**Lin28b Protein lin-28 homolog B, Mus musculus**

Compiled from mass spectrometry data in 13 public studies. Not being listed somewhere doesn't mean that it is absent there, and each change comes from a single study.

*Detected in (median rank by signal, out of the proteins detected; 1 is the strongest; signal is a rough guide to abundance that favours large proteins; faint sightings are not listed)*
* head [#2400 of 5800 (1 study)]
* retinal progenitor cells [#2400 of 4700 (1 study)]
* testis [#3900 of 9600 (2 studies, 2900 to 5000)]
* somites [#3800 of 7500 (1 study)]
* blood progenitor cells [#4200 of 8300 (1 study)]
* posterior presomitic mesoderm [#4100 of 7400 (1 study)]
* spermatocytes [#4100 of 7000 (1 study)]
* anterior presomitic mesoderm [#4300 of 7500 (1 study)]
* embryo [#3800 of 5700 (1 study)]
* gastruloids [#3800 of 5500 (1 study)]
* Neuro-2a cells [#4500 of 7200 (2 studies, 4300 to 4600)]
* embryonic fibroblasts [#5100 of 8800 (1 study)]

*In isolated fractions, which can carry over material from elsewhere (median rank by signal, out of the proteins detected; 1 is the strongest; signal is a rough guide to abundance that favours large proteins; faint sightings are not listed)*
* embryonic stem cells, chromatin [#1200 of 6100 (2 studies, 1100 to 1200)]

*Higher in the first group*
* epiblast-like cells differentiated for 48 h from mouse J1 embryonic stem cells vs naive mouse J1 embryonic stem cells cultured in 2i/LIF | epiblast-like cells (48 h differentiation) vs naive embryonic stem cells, both wild type | 4.5× (n=3)
* mouse embryonic stem cell-derived gastruloids | 72 h vs 0 h | 1.7× (n=3)
* mouse embryonic stem cell-derived gastruloids | 120 h vs 0 h | 2.5× (n=3)
* mouse embryonic stem cell-derived gastruloids | 96 h vs 0 h | 2.2× (n=3)

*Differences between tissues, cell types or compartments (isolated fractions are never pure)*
* FACS-sorted cells from mouse embryonic stem cell-derived gastruloids | BFP-positive vs reporter-negative cells | 3.6× lower (n=3)
* FACS-sorted cells from mouse embryonic stem cell-derived gastruloids | RFP-positive vs reporter-negative cells | 1.8× lower (n=3)